== CTBS (Glyco_18 domain-containing protein), Gallus gallus ==

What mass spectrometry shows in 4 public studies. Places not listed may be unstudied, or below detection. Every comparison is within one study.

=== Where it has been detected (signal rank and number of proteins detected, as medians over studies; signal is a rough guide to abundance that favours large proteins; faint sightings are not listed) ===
bursa of Fabricius (Gallus gallus with Reticuloendotheliosis virus) | #2200 of 5600 (1 study)
liver | #2800 of 5300 (1 study)

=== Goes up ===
day 15 vs day 1 of chondrogenic culture, in chondrogenic micromass cultures from chicken embryonic limb bud chondroprogenitor cells: 4.2x (n=3)
day 6 vs day 1 of chondrogenic culture, in chondrogenic micromass cultures from chicken embryonic limb bud chondroprogenitor cells: 2.8x (n=3)

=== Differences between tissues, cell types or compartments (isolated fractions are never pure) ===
migrasomes (collagen) vs cell body, in Gallus gallus embryo cells: 2.1x higher (n=3)
migrasomes (trypsin) vs cell body, in Gallus gallus embryo cells: 2.2x higher (n=2)